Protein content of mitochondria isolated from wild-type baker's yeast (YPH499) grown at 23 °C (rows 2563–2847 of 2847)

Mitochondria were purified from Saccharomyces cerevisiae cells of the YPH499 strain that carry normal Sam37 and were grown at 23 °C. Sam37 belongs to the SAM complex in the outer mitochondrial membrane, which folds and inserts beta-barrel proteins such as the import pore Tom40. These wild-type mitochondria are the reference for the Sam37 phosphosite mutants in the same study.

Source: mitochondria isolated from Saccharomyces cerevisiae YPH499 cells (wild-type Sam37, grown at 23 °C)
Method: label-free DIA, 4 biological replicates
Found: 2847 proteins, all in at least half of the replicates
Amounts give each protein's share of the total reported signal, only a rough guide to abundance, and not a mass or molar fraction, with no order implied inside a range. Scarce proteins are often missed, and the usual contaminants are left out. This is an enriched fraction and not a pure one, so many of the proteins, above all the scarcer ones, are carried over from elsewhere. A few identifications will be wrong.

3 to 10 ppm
ADA2 (SAGA complex subunit ADA2): annotated in: nucleus; AGE2 (ADP-ribosylation factor GTPase-activating protein effector protein 2): annotated in: cytoplasm and Golgi; ALD3 (Aldehyde dehydrogenase [NAD(P)+] 2): annotated in: cytoplasm; ALP1 (Basic amino-acid permease): annotated in: membrane; ALY2 (Arrestin-related trafficking adapter 3): annotated in: cytoplasm; APJ1 (J domain-containing protein APJ1): annotated in: cytoplasm and nucleus; ARO7 (Chorismate mutase): annotated in: cytoplasm; ASK10 (Activator of SKN7 protein 10): annotated in: cytoplasm; ATG3 (Autophagy-related protein 3): annotated in: cytoplasm and mitochondrion; BDP1 (Transcription factor TFIIIB component B''): annotated in: nucleus; BFR2 (Protein BFR2): annotated in: nucleus and nucleolus; BRF1 (Transcription factor IIIB 70 kDa subunit): annotated in: nucleus.
BRN1 (Condensin complex subunit 2): annotated in: nucleus and cytoplasm; BUD14 (Bud site selection protein 14); CDC31 (Cell division control protein 31): annotated in: nucleus and cytoplasm; CDC37 (Hsp90 co-chaperone Cdc37): annotated in: cytoplasm; CRM1 (Exportin-1): annotated in: nucleus and cytoplasm; DSS4 (Protein DSS4); DUN1 (DNA damage response protein kinase DUN1): annotated in: nucleus; EFM5 (Protein-lysine N-methyltransferase EFM5): annotated in: cytoplasm; ENP1 (Essential nuclear protein 1): annotated in: cytoplasm and nucleus; ERG25 (C-4 methylsterol oxidase ERG25): annotated in: endoplasmic reticulum; ESF1 (Pre-rRNA-processing protein ESF1): annotated in: nucleus and nucleolus; FAP7 (Adenylate kinase isoenzyme 6 homolog FAP7): annotated in: cytoplasm and nucleus.
FOB1 (DNA replication fork-blocking protein FOB1): annotated in: nucleus and nucleolus; FSH3 (Family of serine hydrolases 3); GCD6 (Translation initiation factor eIF2B subunit epsilon): annotated in: cytoplasm and cytosol; GCR1 (Glycolytic genes transcriptional activator GCR1): annotated in: nucleus; GGA2 (ADP-ribosylation factor-binding protein GGA2): annotated in: Golgi; GIS1 (Transcriptional activator/repressor GIS1): annotated in: nucleus; GPI10 (GPI mannosyltransferase 3): annotated in: endoplasmic reticulum; HAL9 (Halotolerance protein 9): annotated in: cytoplasm and nucleus; HEK2 (Heterogeneous nuclear rnp K-like protein 2): annotated in: cytoplasm and p-body; HOS3 (Histone deacetylase HOS3): annotated in: nucleus; HRR25 (Casein kinase I homolog HRR25): annotated in: cytoplasm and nucleus; HSP82 (ATP-dependent molecular chaperone HSP82): annotated in: cytoplasm.
INM2 (Inositol monophosphatase 2); IRC21 (Increased recombination centers protein 21); IXR1 (Intrastrand cross-link recognition protein): annotated in: nucleus; JID1 (J domain-containing protein 1): annotated in: mitochondrion; KEI1 (Inositol phosphorylceramide synthase regulatory subunit KEI1): annotated in: Golgi; MAL32/MAL12 (Alpha-glucosidase MAL32); MBP1 (Transcription factor MBP1): annotated in: nucleus; MES1 (Methionine--tRNA ligase, cytoplasmic): annotated in: cytoplasm; MIG1 (Regulatory protein MIG1): annotated in: nucleus; MIM2 (Mitochondrial import protein 2): annotated in: mitochondrion; MLC2 (Myosin light chain 2): annotated in: bud neck; MLP2 (Protein MLP2): annotated in: nucleus and cytoplasm.
MNL1 (ER degradation-enhancing alpha-mannosidase-like protein 1): annotated in: endoplasmic reticulum; MOT1 (TATA-binding protein-associated factor MOT1): annotated in: mitochondrion and nucleus; MPP10 (U3 small nucleolar RNA-associated protein MPP10): annotated in: nucleus and nucleolus; MRD1 (Multiple RNA-binding domain-containing protein 1): annotated in: nucleus; MTC2 (Maintenance of telomere capping protein 2); MYO2 (Myosin-2): annotated in: bud neck and bud tip; NAM7 (ATP-dependent helicase NAM7): annotated in: cytoplasm; NAS6 (Probable 26S proteasome regulatory subunit p28); NCE103 (Carbonic anhydrase): annotated in: cytoplasm and nucleus; NEM1 (Nuclear envelope morphology protein 1): annotated in: endoplasmic reticulum and nucleus; NNR1 (NAD(P)H-hydrate epimerase): annotated in: cytoplasm and mitochondrion; NOG2 (Nucleolar GTP-binding protein 2): annotated in: nucleus and nucleolus.
NOP6 (Nucleolar protein 6): annotated in: nucleus and nucleolus; OAF1 (Oleate-activated transcription factor 1): annotated in: nucleus; ORC3 (Origin recognition complex subunit 3): annotated in: nucleus; OXP1 (5-oxoprolinase): annotated in: cytoplasm; PCM1 (Phosphoacetylglucosamine mutase): annotated in: cytoplasm and nucleus; PEP8 (Carboxypeptidase Y-deficient protein 8); PEX5 (Peroxisomal targeting signal receptor): annotated in: cytoplasm and cytosol; PHO85 (Cyclin-dependent protein kinase PHO85): annotated in: cytoplasm and nucleus; PIB1 (E3 ubiquitin-protein ligase PIB1): annotated in: endosome membrane and vacuole; PIN4 (RNA-binding protein PIN4): annotated in: cytoplasm; PKH3 (Serine/threonine-protein kinase PKH3); POL5 (rDNA transcriptional regulator POL5): annotated in: nucleus and nucleolus.
PRI1 (DNA primase small subunit); PRM4 (Pheromone-regulated membrane protein 4): annotated in: membrane; PRM8 (Pheromone-regulated membrane protein 8): annotated in: membrane and endoplasmic reticulum; PRO1 (Glutamate 5-kinase): annotated in: cytoplasm; PSE1 (Importin subunit beta-3): annotated in: cytoplasm and nucleus; PSP2 (Protein PSP2): annotated in: cytoplasm and p-body; PTC2 (Protein phosphatase 2C homolog 2): annotated in: nucleus and cytoplasm; QRI1 (UDP-N-acetylglucosamine pyrophosphorylase): annotated in: cytoplasm; RBK1 (Ribokinase): annotated in: cytoplasm and nucleus; RCO1 (Transcriptional regulatory protein RCO1): annotated in: nucleus; RFC1 (Replication factor C subunit 1): annotated in: nucleus; RGI1 (Respiratory growth induced protein 1): annotated in: cell membrane.
RIO2 (Serine/threonine-protein kinase RIO2): annotated in: cytoplasm and nucleus; RPH1 (DNA damage-responsive transcriptional repressor RPH1): annotated in: nucleus; RPN3 (26S proteasome regulatory subunit RPN3); RPN7 (26S proteasome regulatory subunit RPN7): annotated in: nucleus; RPS10A (Small ribosomal subunit protein eS10A): annotated in: cytoplasm; RTK1 (Probable serine/threonine-protein kinase RTK1); RTT102 (Regulator of Ty1 transposition protein 102): annotated in: nucleus; SAM4 (Homocysteine S-methyltransferase 2): annotated in: cytoplasm and nucleus; SAT4 (Serine/threonine-protein kinase HAL4/SAT4); SBA1 (Co-chaperone protein SBA1); SCH9 (Serine/threonine-protein kinase SCH9); SCW10 (Probable family 17 glucosidase SCW10): annotated in: secreted and cell wall.
SCY1 (Protein kinase-like protein SCY1); SER33 (D-3-phosphoglycerate dehydrogenase 2); SHO1 (High osmolarity signaling protein SHO1): annotated in: cell membrane and bud; SIN3 (Transcriptional regulatory protein SIN3): annotated in: nucleus; SIR4 (Regulatory protein SIR4): annotated in: nucleus; SKG6 (Protein SKG6): annotated in: membrane; SKO1 (CRE-binding bZIP protein SKO1): annotated in: nucleus; SLP1 (Uncharacterized protein SLP1): annotated in: endoplasmic reticulum; SMC1 (Structural maintenance of chromosomes protein 1): annotated in: nucleus and chromosome; SMC2 (Structural maintenance of chromosomes protein 2): annotated in: nucleus and cytoplasm; SMD3 (Small nuclear ribonucleoprotein Sm D3): annotated in: cytoplasm and cytosol; SNF3 (Low glucose sensor SNF3): annotated in: cell membrane.
SOL2 (6-phosphogluconolactonase-like protein 2): annotated in: cytoplasm; SPP41 (Protein SPP41): annotated in: nucleus; SRB2 (Mediator of RNA polymerase II transcription subunit 20): annotated in: nucleus; SRF1 (Regulator of phospholipase D SRF1): annotated in: membrane; SRP14 (Signal recognition particle subunit SRP14): annotated in: cytoplasm and nucleus; SRP40 (Suppressor protein SRP40); SRP72 (Signal recognition particle subunit SRP72): annotated in: cytoplasm and endoplasmic reticulum; SUI3 (Eukaryotic translation initiation factor 2 subunit beta): annotated in: cytoplasm and cytosol; TAF11 (Transcription initiation factor TFIID subunit 11): annotated in: nucleus; TDA3 (Putative oxidoreductase TDA3): annotated in: cytoplasm and late endosome; TGL5 (Triacylglycerol lipase 5): annotated in: lipid droplet; TRM112 (Multifunctional methyltransferase subunit TRM112): annotated in: cytoplasm and nucleus.
TRS31 (Trafficking protein particle complex subunit 31): annotated in: Golgi and endoplasmic reticulum; URB2 (Nucleolar pre-ribosomal-associated protein 2): annotated in: nucleus and nucleolus; UTP11 (U3 small nucleolar RNA-associated protein 11): annotated in: nucleus and nucleolus; VFA1 (VPS4-associated protein 1): annotated in: cytoplasm and endosome; VHR1 (Transcription factor VHR1): annotated in: cytoplasm and nucleus; VIP1 (Inositol hexakisphosphate and diphosphoinositol-pentakisphosphate kinase): annotated in: cytoplasm and cytoskeleton; VPS30 (Vacuolar protein sorting-associated protein 30): annotated in: endosome membrane and vacuole; VPS34 (Phosphatidylinositol 3-kinase VPS34): annotated in: Golgi and endosome membrane; VPS38 (Vacuolar protein sorting-associated protein 38): annotated in: Golgi and endosome membrane; VPS5 (Vacuolar protein sorting-associated protein 5): annotated in: cytoplasm and Golgi; XBP1 (Transcriptional repressor XBP1): annotated in: nucleus; YAK1 (Dual specificity protein kinase YAK1): annotated in: cytoplasm and nucleus.
YCR051W (Ankyrin repeat-containing protein YCR051W); YDR179W-A (Uncharacterized protein YDR179W-A); YER121W (Uncharacterized protein YER121W); YGR053C (Uncharacterized protein YGR053C); YGR067C (Zinc finger protein YGR067C): annotated in: nucleus; YGR237C (Uncharacterized protein YGR237C); YKL063C (Uncharacterized protein YKL063C); YMR090W (UPF0659 protein YMR090W): annotated in: cytoplasm; YNL040W (Putative alanyl-tRNA editing protein alaX); YOR097C (Uncharacterized protein YOR097C): annotated in: membrane; YPL067C (Uncharacterized protein YPL067C): annotated in: cytoplasm; YPR022C (Zinc finger protein YPR022C): annotated in: cytoplasm and nucleus.
YPR147C (Lipid droplet-associated triacylglycerol lipase): annotated in: lipid droplet and membrane; YPS7 (Aspartic proteinase yapsin-7): annotated in: cytoplasm and endoplasmic reticulum; YPT11 (GTP-binding protein YPT11): annotated in: endoplasmic reticulum and bud tip.

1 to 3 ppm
ADE4 (Amidophosphoribosyltransferase); AIM2 (Protein AIM2): annotated in: cytoplasm; AIM3 (Altered inheritance of mitochondria protein 3): annotated in: membrane raft; ALG14 (UDP-N-acetylglucosamine transferase subunit ALG14): annotated in: endoplasmic reticulum and nucleus; AMD1 (AMP deaminase); APM3 (AP-3 complex subunit mu): annotated in: Golgi and cytoplasmic vesicle membrane; APM4 (AP-2 complex subunit mu): annotated in: membrane and clathrin-coated pit; ARG4 (Argininosuccinate lyase); ASP1 (L-asparaginase 1): annotated in: cytoplasm; ATG36 (Autophagy-related protein 36): annotated in: peroxisome; BAS1 (Myb-like DNA-binding protein BAS1): annotated in: nucleus; BDH2 (Probable diacetyl reductase [(R)-acetoin forming] 2): annotated in: cytoplasm and nucleus; BOL2 (BolA-like protein 2): annotated in: cytoplasm and nucleus; BPH1 (Beige protein homolog 1): annotated in: cytoplasm and membrane; BRE5 (UBP3-associated protein BRE5); BRO1 (Vacuolar-sorting protein BRO1): annotated in: cytoplasm and endosome; CAF20 (Cap-associated protein CAF20): annotated in: cytoplasm.
CBF1 (Centromere-binding protein 1): annotated in: nucleus and mitochondrion; CDC55 (Protein phosphatase PP2A regulatory subunit B); CKI1 (Choline kinase): annotated in: cytoplasm; CLA4 (Serine/threonine-protein kinase CLA4); CSM1 (Monopolin complex subunit CSM1): annotated in: nucleus and nucleolus; CTS1 (Endochitinase): annotated in: secreted and cell wall; DIA1 (Protein DIA1): annotated in: cytoplasm; DIG1 (Down-regulator of invasive growth 1): annotated in: nucleus; ECM29 (Proteasome component ECM29): annotated in: cytoplasm and nucleus; EFG1 (rRNA-processing protein EFG1): annotated in: nucleus and nucleolus; ELC1 (Elongin-C): annotated in: cytoplasm and nucleus; ELP2 (Elongator complex protein 2): annotated in: cytoplasm and nucleus; ENP2 (Ribosome biogenesis protein ENP2): annotated in: nucleus and nucleolus; FKH2 (Fork head protein homolog 2): annotated in: nucleus and cytoplasm; GCN20 (Protein GCN20); GLO2 (Hydroxyacylglutathione hydrolase, cytoplasmic isozyme): annotated in: cytoplasm; GMC1 (Putative multicopper oxidase GMC1).
GON7 (EKC/KEOPS complex subunit GON7): annotated in: nucleus and chromosome; GPM2 (Phosphoglycerate mutase 2): annotated in: cytoplasm; HOB2 (Protein YPR117W): annotated in: cell membrane and endoplasmic reticulum; HOS2 (Probable histone deacetylase HOS2): annotated in: nucleus; HRB1 (Serine/arginine (SR)-type shuttling mRNA binding protein HRB1): annotated in: cytoplasm and nucleus; HSF1 (Heat shock transcription factor): annotated in: nucleus; INO2 (Protein INO2): annotated in: nucleus; IRR1 (Cohesin subunit SCC3): annotated in: nucleus and chromosome; ISF1 (Increasing suppression factor 1); JNM1 (Nuclear migration protein JNM1): annotated in: cytoplasm and cytoskeleton; KEL2 (Kelch repeat-containing protein 2); LEC1 (PX domain-containing protein LEC1): annotated in: endoplasmic reticulum and lipid droplet; LRS4 (Monopolin complex subunit LRS4): annotated in: nucleus and nucleolus; LSG1 (Large subunit GTPase 1): annotated in: cytoplasm; LSO2 (Protein LSO2): annotated in: nucleus and cytoplasm; MDM1 (Structural protein MDM1): annotated in: cytoplasm; MED11 (Mediator of RNA polymerase II transcription subunit 11): annotated in: nucleus.
MPC1 (Mitochondrial pyruvate carrier 1): annotated in: mitochondrion; MRN1 (RNA-binding protein MRN1): annotated in: cytoplasm; MSN5 (Protein MSN5); ORC2 (Origin recognition complex subunit 2): annotated in: nucleus; ORC4 (Origin recognition complex subunit 4): annotated in: nucleus; PEX8 (Peroxisomal biogenesis factor 8): annotated in: peroxisome; PNO1 (Pre-rRNA-processing protein PNO1): annotated in: cytoplasm and nucleus; PUT3 (Proline utilization trans-activator): annotated in: nucleus; PXL1 (Paxillin-like protein 1); RCN2 (Regulator of calcineurin 2): annotated in: cytoplasm; RFC5 (Replication factor C subunit 5): annotated in: nucleus; RFX1 (RFX-like DNA-binding protein RFX1); RGC1 (Regulator of the glycerol channel 1): annotated in: cytoplasm; RGI2 (Respiratory growth induced protein 2): annotated in: cytoplasm; RHB1 (GTP-binding protein RHB1): annotated in: cell membrane; RNA1 (Ran GTPase-activating protein 1): annotated in: cytoplasm; RRP14 (Ribosomal RNA-processing protein 14): annotated in: nucleus and nucleolus.
RRP46 (Exosome complex component RRP46): annotated in: cytoplasm and nucleus; RRP9 (Ribosomal RNA-processing protein 9): annotated in: nucleus and nucleolus; RRT8 (Outer spore wall protein RRT8): annotated in: prospore membrane and lipid droplet; RSA4 (Ribosome assembly protein 4): annotated in: nucleus and nucleolus; SCS22 (Vesicle-associated membrane protein-associated protein SCS22): annotated in: membrane; SFA1 (S-(hydroxymethyl)glutathione dehydrogenase): annotated in: cytoplasm and mitochondrion; SFB2 (SED5-binding protein 2): annotated in: cytoplasm and Golgi; SFL1 (Flocculation suppression protein): annotated in: nucleus; SIP1 (SNF1 protein kinase subunit beta-1): annotated in: cytoplasm and vacuole; SIS2 (Phosphopantothenoylcysteine decarboxylase subunit SIS2): annotated in: nucleus and cytoplasm; SLG1 (Protein SLG1): annotated in: cell membrane; SMB1 (Small nuclear ribonucleoprotein-associated protein B): annotated in: nucleus and cytoplasm; SML1 (Ribonucleotide reductase inhibitor protein SML1): annotated in: nucleus and cytoplasm; SOL4 (6-phosphogluconolactonase 4): annotated in: cytoplasm; SPT20 (SAGA complex subunit SPT20): annotated in: nucleus; SRP21 (Signal recognition particle subunit SRP21): annotated in: cytoplasm and nucleus; STE20 (Serine/threonine-protein kinase STE20): annotated in: cytoplasm and nucleus.
SUR1 (Mannosyl phosphorylinositol ceramide synthase SUR1): annotated in: membrane; SWI6 (Regulatory protein SWI6): annotated in: nucleus and cytoplasm; TAF7 (Transcription initiation factor TFIID subunit 7): annotated in: nucleus; TAH1 (TPR repeat-containing protein associated with Hsp90): annotated in: cytoplasm and nucleus; TBS1 (Uncharacterized transcriptional regulatory protein TBS1): annotated in: nucleus and mitochondrion; TEC1 (Ty transcription activator TEC1): annotated in: nucleus; TFC1 (Transcription factor tau 95 kDa subunit): annotated in: nucleus; TIP41 (Type 2A phosphatase activator TIP41): annotated in: cytoplasm and nucleus; TLG1 (t-SNARE affecting a late Golgi compartment protein 1): annotated in: Golgi and early endosome membrane; TOM1 (E3 ubiquitin-protein ligase TOM1): annotated in: nucleus and nucleolus; TWF1 (Twinfilin-1): annotated in: cytoplasm and cytoskeleton; UBC1 (Ubiquitin-conjugating enzyme E2 1); UBP6 (Ubiquitin carboxyl-terminal hydrolase 6); UBP9 (Ubiquitin carboxyl-terminal hydrolase 9); UFD2 (E4 ubiquitin-protein ligase UFD2): annotated in: cytoplasm and nucleus; UFE1 (Syntaxin UFE1): annotated in: endoplasmic reticulum; UME6 (Transcriptional regulatory protein UME6): annotated in: nucleus.
UTP14 (U3 small nucleolar RNA-associated protein 14): annotated in: nucleus and nucleolus; VHS2 (Protein VHS2): annotated in: cytoplasm; XKS1 (Xylulose kinase): annotated in: cytoplasm; XPT1 (Xanthine phosphoribosyltransferase 1): annotated in: cytoplasm; YAP1801 (Clathrin coat assembly protein AP180A): annotated in: bud and bud neck; YHR202W (Uncharacterized protein YHR202W): annotated in: vacuole; YJL068C (S-formylglutathione hydrolase): annotated in: cytoplasm; YKL018C-A (Uncharacterized protein YKL018C-A): annotated in: cytoplasm; YMR074C (Uncharacterized protein YMR074C); YOL107W (Transmembrane protein 115 homolog): annotated in: Golgi; YPI1 (Type 1 phosphatases regulator YPI1): annotated in: nucleus; YPK1/YPK2 (Serine/threonine-protein kinase YPK1): annotated in: cytoplasm and cell membrane; YPL277C (Uncharacterized protein YPL277C); YRB2 (Ran-specific GTPase-activating protein 2): annotated in: nucleus.

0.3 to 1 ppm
ADE8 (Phosphoribosylglycinamide formyltransferase); ARL3 (ADP-ribosylation factor-like protein 3): annotated in: Golgi; BIT2 (Probable target of rapamycin complex 2 subunit BIT2); CAB4 (Phosphopantetheine adenylyltransferase): annotated in: cytoplasm and nucleus; DCP2 (m7GpppN-mRNA hydrolase): annotated in: cytoplasm and p-body; DSF1 (Mannitol dehydrogenase); HIR2 (Protein HIR2): annotated in: nucleus and chromosome; IVY1 (Protein IVY1): annotated in: vacuole; KAP104 (Importin subunit beta-2): annotated in: cytoplasm and nucleus; MLP1 (Protein MLP1): annotated in: nucleus and nuclear pore complex; NPA3 (GPN-loop GTPase 1): annotated in: cytoplasm; OGG1 (N-glycosylase/DNA lyase): annotated in: nucleus; RER1 (Protein RER1): annotated in: Golgi; RTC3 (Restriction of telomere capping protein 3): annotated in: cytoplasm and nucleus; SNF6 (Transcription regulatory protein SNF6): annotated in: nucleus; TY2B-DR2/TY2B-F/TY2B-GR2/… (Transposon Ty2-DR2 Gag-Pol polyprotein): annotated in: cytoplasm and nucleus; UBC13 (Ubiquitin-conjugating enzyme E2 13); UTP30 (Ribosome biogenesis protein UTP30): annotated in: nucleus and nucleolus; YRF1-1 (Helicase encoded by the Y' element of subtelomeric regions); YRF1-4 (Y' element ATP-dependent helicase protein 1 copy 4); YSP3 (Subtilisin-like protease 3).

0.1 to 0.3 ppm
ENT3 (Epsin-3): annotated in: cytoplasm and Golgi.